Interleukin enhancer-binding factor 2 (I79_008060) in Cricetulus griseus

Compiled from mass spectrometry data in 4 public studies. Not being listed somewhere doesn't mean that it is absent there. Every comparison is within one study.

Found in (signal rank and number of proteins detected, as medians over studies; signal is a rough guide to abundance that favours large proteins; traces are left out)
• CHO-K1 cells — no. 800 of 4400 (3 studies, 740 to 1600)
• CHO-K1GS cells — no. 1200 of 4700 (1 study)

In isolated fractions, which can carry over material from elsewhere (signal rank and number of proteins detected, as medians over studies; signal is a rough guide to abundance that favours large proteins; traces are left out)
• CHO cells, subcellular fractions pooled — no. 840 of 4600 (1 study)